Nestin (NES) in Homo sapiens (entries 1 to 261 of 1046)

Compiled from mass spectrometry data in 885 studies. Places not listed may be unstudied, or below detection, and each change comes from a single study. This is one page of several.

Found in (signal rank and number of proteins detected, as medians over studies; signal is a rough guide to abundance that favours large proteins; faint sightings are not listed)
NCI-H929 cells; #1 of 8500 (1 study)
embryoid bodies; #9 of 7200 (1 study)
iPSC-derived neural cells; #10 of 8300 (1 study)
GSC456 glioblastoma stem cells; #10 of 7000 (1 study)
iPSC-derived neuronal cells; #11 of 7600 (1 study)
iPSC-derived astrocytes (Homo sapiens with JC polyomavirus); #13 of 7600 (1 study)
differentiated neural progenitor cells; #15 of 5900 (1 study)
RH36 cells; #13 of 4300 (1 study)
HSMM-C3 cells; #14 of 4100 (1 study)
MEL202 R625G-DEG cells; #31 of 7900 (1 study)
dermal microvascular endothelial cells; #30 of 6500 (1 study)
SF188 cells; #20 of 2800 (1 study)
WM-266-4 cells; #19 of 2500 (1 study)
endothelial cells; #27 of 4300 (1 study)
glomerulus; #18 of 1600 (6 studies, 15 to 29)
iPSC-derived myoblasts; #36 of 5700 (1 study)
HFFF2 cells; #39 of 6700 (1 study)
fibroblasts (Homo sapiens with Human betaherpesvirus 5); #40 of 6900 (1 study)
dental pulp; #15 of 870 (1 study)
MD55A3 cells; #45 of 7700 (1 study)
ReN-derived astrocytes; #25 of 2300 (1 study)
SK-N-SH cells (Homo sapiens with Severe acute respiratory syndrome coronavirus 2); #37 of 4600 (1 study)
neural stem cell spheroids; #32 of 2600 (1 study)
glioblastoma stem cells; #36 of 2900 (2 studies, 14 to 57)
neural stem cells; #63 of 8400 (2 studies, 46 to 80)
brain microvascular endothelial cells; #49 of 4900 (5 studies, 40 to 120)
ventricular zone; #36 of 2600 (1 study)
BJ-5ta cells; #59 of 6400 (1 study)
astrocytes (Homo sapiens with Severe acute respiratory syndrome coronavirus 2); #55 of 5600 (1 study)
myoblasts (Homo sapiens with Zika virus); #43 of 3300 (1 study)
MRC-5 cells (Homo sapiens with Simian adenovirus Y25 with Severe acute respiratory syndrome coronavirus 2); #58 of 5900 (1 study)
neuroepithelial stem cells; #43 of 3200 (1 study)
dental pulp stem cells; #50 of 4400 (1 study)
glomeruli; #23 of 790 (5 studies, 16 to 82)
iPSC-derived cardiac cells; #69 of 6800 (1 study)
LGG275 astrocytoma cells; #62 of 5300 (1 study)
glioblastoma tumor; #48 of 3100 (1 study)
mesangial cells; #71 of 6800 (1 study)
neural progenitor cells; #56 of 4000 (6 studies, 17 to 380)
cortical organoids; #63 of 4800 (5 studies, 14 to 260)
astrocytes (Homo sapiens with Human immunodeficiency virus 1 with Severe acute respiratory syndrome coronavirus 2); #69 of 5600 (1 study)
CHLA-266 cells; #49 of 2700 (1 study)
Hep3B2.1-7 cells; #77 of 6600 (1 study)
fibroblasts (Homo sapiens with Murine respirovirus); #82 of 7300 (1 study)
U251 cells; #73 of 5400 (3 studies, 22 to 270)
liver sinusoidal endothelial cells; #85 of 6800 (1 study)
internal thoracic artery endothelial cells; #57 of 3000 (1 study)
DKFZ-BT40 cells; #80 of 5600 (1 study)
HFFF2 cells (Homo sapiens with Human betaherpesvirus 5); #91 of 6800 (1 study)
glioma stem cells; #94 of 7000 (3 studies, 15 to 360)
left atrial appendage; #55 of 2200 (1 study)
MRC-5 cells; #77 of 3500 (3 studies, 68 to 260)
HFFF-TERT fibroblasts (Homo sapiens with Human betaherpesvirus 5); #110 of 7000 (2 studies, 56 to 160)
HFF-1 cells (Homo sapiens with Human betaherpesvirus 5); #94 of 5100 (1 study)
midbrain organoids; #90 of 4400 (2 studies, 67 to 110)
CHP-212 cells; #61 of 1900 (1 study)
ERα-CALUX cells; #96 of 4700 (1 study)
medial ganglionic eminence; #39 of 760 (1 study)
astrocytes; #93 of 4000 (3 studies, 42 to 1600)
LN-229 cells; #67 of 2000 (2 studies, 36 to 98)
pluripotent stem cell-derived neurons; #97 of 4100 (1 study)
patient-derived glioblastoma cells; #99 of 4100 (1 study)
RD cells (Homo sapiens with Enterovirus A71); #79 of 2600 (1 study)
myoblasts; #82 of 2700 (2 studies, 46 to 120)
spleen; #93 of 3200 (1 study)
iPSC-derived podocytes; #96 of 3400 (1 study)
HFFF-TERT fibroblasts; #140 of 6900 (2 studies, 87 to 190)
skeletal muscle organoids; #51 of 920 (1 study)
pleura; #130 of 5500 (1 study)
dermal lymphatic endothelial cells; #120 of 4600 (1 study)
HFFF-TERT fibroblasts (Homo sapiens with Vaccinia virus); #140 of 6900 (2 studies, 91 to 190)
myotubes; #87 of 2500 (3 studies, 25 to 120)
cerebellar white matter; #52 of 890 (1 study)
iPSC-derived astrocytes; #150 of 6800 (4 studies, 30 to 340)
aortic endothelial cells; #160 of 6100 (2 studies, 52 to 260)
differentiated neurons; #120 of 3200 (1 study)
HFFF-TERT fibroblasts (Homo sapiens with human cytomegalovirus); #160 of 5800 (1 study)
SK-N-SH cells; #120 of 3300 (1 study)
SK-N-SH cells (Homo sapiens with Japanese encephalitis virus); #120 of 3200 (1 study)
MO3.13 cells; #92 of 1800 (4 studies, 24 to 180)
TIG-3 cells; #180 of 6700 (1 study)
SK-N-SH cells (Homo sapiens with West Nile virus); #130 of 3200 (1 study)
coronary artery endothelial cells; #140 of 3900 (4 studies, 25 to 230)
U2OS cells; #160 of 5000 (19 studies, middle half 88 to 740)
stem cell-derived cerebral organoids; #170 of 5600 (1 study)
HCCLM3 cells; #180 of 5800 (1 study)
cardiac endothelial cells; #220 of 8400 (1 study)
H1792 cells; #130 of 2900 (1 study)
A2780 cells; #190 of 6100 (4 studies, 77 to 570)
RD cells; #220 of 7700 (2 studies, 71 to 370)
OMM2.3 cells; #150 of 3300 (1 study)
lateral ganglionic eminence; #73 of 770 (1 study)
WI-38 cells; #130 of 2500 (1 study)
lentoid bodies; #250 of 8700 (1 study)
SU-DIPGXIII cells; #140 of 2600 (1 study)
right atrium; #200 of 5200 (2 studies, 140 to 260)
iPSC-derived cardiomyocytes; #190 of 4600 (8 studies, middle half 100 to 450)
cerebral organoids; #210 of 5400 (9 studies, middle half 140 to 220)
stem cell-derived cardiomyocyte aggregates; #180 of 4000 (1 study)
frontal lobe; #150 of 3000 (1 study)
blood outgrowth endothelial cells; #260 of 8300 (1 study)
lung endothelial cells; #260 of 8500 (1 study)
kidney endothelial cells; #260 of 8500 (1 study)
WM239A cells; #240 of 7200 (1 study)
kidney tubular epithelial cells; #280 of 9200 (1 study)
melanoma; #250 of 7300 (3 studies, 130 to 1600)
SK-N-BE(2) cells (Homo sapiens with Human alphaherpesvirus 3); #230 of 5600 (1 study)
brain endothelial cells; #280 of 8500 (1 study)
cortical neurons; #140 of 2200 (1 study)
tumor; #240 of 6200 (1 study)
outer annulus fibrosus; #120 of 1500 (1 study)
embryonic stem cells; #260 of 7100 (6 studies, 76 to 1300)
glioblastoma; #180 of 3400 (8 studies, middle half 130 to 380)
pancreatic neuroendocrine neoplasm; #260 of 7000 (1 study)
cerebellar cortex; #90 of 790 (1 study)
BLM cells; #280 of 7700 (1 study)
dorsal subventricular zone; #91 of 770 (1 study)
KYSE-270 cells; #300 of 8300 (1 study)
decidua; #150 of 1900 (1 study)
induced neurons; #260 of 5900 (5 studies, 62 to 590)
ECRF24 cells; #200 of 3300 (1 study)
left atrium; #260 of 5300 (1 study)
SK-MEL-147 cells; #330 of 8000 (1 study)
endothelial colony forming cells; #340 of 8300 (1 study)
SU.86.86 cells; #330 of 7900 (1 study)
HUVEC; #300 of 6300 (6 studies, 35 to 560)
trophectoderm stem cells; #210 of 3000 (1 study)
PC-3 and PC-3M cells; #200 of 2600 (1 study)
osteosarcoma cells; #330 of 7100 (1 study)
luminal progenitor cells; #310 of 5800 (1 study)
ChiPS4 cells; #260 of 3900 (1 study)
interventricular septum; #310 of 5400 (1 study)
A1847 cells; #280 of 4400 (1 study)
A375 cells; #330 of 5800 (15 studies, middle half 130 to 650)
menstrual blood-derived mesenchymal stem cells; #160 of 1300 (1 study)
liver endothelial cells; #410 of 8400 (1 study)
cardiac organoids; #330 of 5200 (2 studies, 300 to 360)
cancer-associated fibroblasts; #380 of 6700 (2 studies, 220 to 540)
brain organoids (Homo sapiens with Oropouche virus); #340 of 5200 (1 study)
nasal mucosa; #300 of 4000 (1 study)
Huh7 cells; #390 of 6900 (11 studies, middle half 96 to 840)
kidney tubulointerstitium; #390 of 6800 (1 study)
HK-2 cells (Homo sapiens with Severe acute respiratory syndrome coronavirus 2); #320 of 4300 (1 study)
high-grade glioma; #280 of 3500 (2 studies, 51 to 520)
fibroblasts (Homo sapiens with human cytomegalovirus); #410 of 6600 (1 study)
telencephalic organoids; #390 of 5900 (1 study)
neuroblastoma cells; #270 of 2700 (2 studies, 55 to 480)
SW480 and SW620 cells; #320 of 3700 (1 study)
iPSC-derived midbrain progenitor cells; #420 of 6700 (1 study)
inner annulus fibrosus; #170 of 970 (1 study)
DKFZ-BT66 cells; #410 of 5700 (1 study)
brainstem organoids; #300 of 3000 (1 study)
umbilical vein endothelial cells; #350 of 4100 (6 studies, 64 to 630)
HFF-1 cells (Homo sapiens with Monkeypox virus); #300 of 3000 (1 study)
iPSC-derived endothelial cells; #450 of 6700 (1 study)
UPMD2 cells; #310 of 3200 (1 study)
Panc-1 cells; #410 of 5300 (9 studies, middle half 290 to 1200)
SH-SY5Y cells; #490 of 7100 (16 studies, middle half 320 to 770)
iPSC-derived neurons; #480 of 6800 (6 studies, 240 to 950)
THP-1 macrophages (Homo sapiens with Vaccinia virus); #500 of 7200 (1 study)
right atrial appendage; #380 of 3900 (1 study)
D283 Med cells; #590 of 9600 (1 study)
meibomian gland carcinoma cells; #370 of 3800 (1 study)
Huh7 cells (Homo sapiens with Poliovirus); #260 of 1800 (1 study)
iPS cells; #350 of 3400 (5 studies, 240 to 740)
head and neck squamous cell carcinoma tumor; #580 of 9200 (1 study)
H9 embryonic stem cells; #410 of 4600 (1 study)
NB1 cells; #590 of 8300 (2 studies, 81 to 1100)
alveoli; #240 of 1400 (1 study)
heart left ventricle; #360 of 3100 (5 studies, 190 to 880)
tooth dentine; #71 of 120 (1 study)
H1975 cells; #370 of 3000 (1 study)
testis; #420 of 3900 (2 studies, 140 to 700)
HFF-1 cells; #470 of 4700 (4 studies, 85 to 1300)
SW620 cells; #480 of 5000 (6 studies, 280 to 1600)
differentiated SH-SY5Y cells; #250 of 1300 (1 study)
HAP1 cells; #570 of 7100 (11 studies, middle half 370 to 710)
iPSC-derived retinal pigment epithelium; #610 of 7600 (1 study)
bone marrow plasma cells; #470 of 4400 (2 studies, 280 to 660)
NP/inner annulus fibrosus; #220 of 990 (1 study)
1BR3-hTERT cells; #620 of 7400 (1 study)
kidney cortex; #490 of 4600 (2 studies, 340 to 630)
LUHMES cells; #490 of 4700 (2 studies, 460 to 530)
NLF cells; #430 of 3600 (1 study)
SW1990 cells; #620 of 7000 (1 study)
NT2 cells; #590 of 6100 (2 studies, 120 to 1100)
left ventricle myocardium; #390 of 2700 (3 studies, 300 to 1000)
BT40 cells; #520 of 4600 (1 study)
induced pluripotent stem cells; #640 of 7000 (20 studies, middle half 330 to 1200)
Huh7 cells (Homo sapiens with SARS coronavirus); #620 of 6500 (1 study)
melanoma tumor; #410 of 2700 (1 study)
iPSC-derived skeletal muscle cells; #270 of 1200 (1 study)
NT2-D1 cells; #550 of 4800 (1 study)
NCI-H1975 cells; #590 of 5500 (2 studies, 400 to 780)
lung microvascular endothelial cells; #540 of 4600 (1 study)
aortic smooth muscle cells; #580 of 5300 (1 study)
cardiac microtissue; #460 of 3300 (1 study)
left ventricle; #580 of 5000 (5 studies, 330 to 650)
ovarian clear cell carcinoma cells; #640 of 6100 (1 study)
medulloblastoma; #720 of 7700 (2 studies, 620 to 820)
olfactory neuroepithelial cells; #450 of 2900 (1 study)
Huh7 cells (Homo sapiens with Zika virus); #350 of 1800 (1 study)
valve interstitial cells; #730 of 7600 (1 study)
striatum; #240 of 840 (1 study)
metastatic pancreatic ductal adenocarcinoma tumor; #710 of 7000 (1 study)
SUIT-2.028 cells; #360 of 1700 (1 study)
BJ fibroblasts; #440 of 2500 (1 study)
kidney organoids; #550 of 3800 (2 studies, 460 to 650)
hepatic stellate cells; #730 of 6400 (1 study)
lymph node perfusate; #360 of 1500 (1 study)
myocardium; #490 of 2800 (1 study)
mitral valve; #400 of 1900 (2 studies, 400 to 410)
metastatic tumor; #430 of 2100 (1 study)
subplate; #270 of 830 (1 study)
medulloblastoma tumor; #860 of 8300 (1 study)
skin fibroblasts; #630 of 4400 (7 studies, 93 to 2000)
synovial membrane; #790 of 7000 (1 study)
Expi293F cells; #560 of 3400 (1 study)
fibroblasts; #720 of 5700 (6 studies, 59 to 2200)
induced hepatocytes; #740 of 5900 (1 study)
lung; #550 of 3200 (10 studies, middle half 450 to 970)
kidney; #540 of 3100 (8 studies, middle half 400 to 700)
IMR-90 cells; #840 of 7500 (1 study)
SW480 cells; #800 of 6700 (8 studies, middle half 560 to 1600)
PSN1 cells; #930 of 8900 (1 study)
brain; #710 of 5100 (3 studies, 200 to 1200)
craniopharyngioma; #600 of 3600 (1 study)
trigeminal ganglion; #480 of 2300 (1 study)
bone marrow mesenchymal stem cells; #760 of 5500 (2 studies, 390 to 1100)
prostate; #520 of 2500 (3 studies, 350 to 620)
Huh7 cells (Homo sapiens with Dengue virus); #440 of 1800 (1 study)
SNU-423 cells; #850 of 6600 (1 study)
SCC13 cells; #700 of 4400 (1 study)
fibroblastic foci; #550 of 2700 (1 study)
nucleus pulposus; #320 of 830 (1 study)
SK-N-BE(2) cells; #890 of 6600 (2 studies, 210 to 1600)
mammary gland; #340 of 950 (1 study)
iris; #590 of 2800 (1 study)
skeletal muscle myotubes; #660 of 3400 (2 studies, 200 to 1100)
naive pluripotent stem cells; #740 of 4300 (1 study)
KCNR cells; #1100 of 8700 (1 study)
PC-3 cells; #920 of 6400 (9 studies, middle half 270 to 1200)
hTERT-BJ-5ta fibroblasts; #560 of 2300 (1 study)
uterosacral ligament; #340 of 870 (1 study)
Huh7 cells (Homo sapiens with MERS coronavirus); #970 of 6900 (1 study)
vestibular schwannoma; #270 of 530 (1 study)
CHME3 cells; #740 of 3800 (1 study)
heart; #640 of 2800 (5 studies, 68 to 940)
cardiac fibroblasts; #690 of 3200 (2 studies, 650 to 730)
Mast97 cells; #1200 of 8700 (1 study)
teratoma; #720 of 3400 (1 study)
foreskin fibroblasts; #680 of 3000 (3 studies, 100 to 750)
cancer cell lines; #1000 of 6900 (2 studies, 160 to 1900)
breast; #640 of 2600 (5 studies, 480 to 1500)
prostate cancer cells; #1100 of 7100 (3 studies, 250 to 4300)
adipose-derived stem cells; #710 of 3100 (1 study)
oral squamous cell carcinoma tissue; #530 of 1700 (1 study)
iPSC-derived dopaminergic neurons; #1200 of 8800 (1 study)
dermal fibroblasts; #1000 of 5800 (7 studies, 170 to 5000)
pancreatic cancer cells; #1000 of 6300 (3 studies, 28 to 1800)
microglia; #1100 of 7200 (1 study)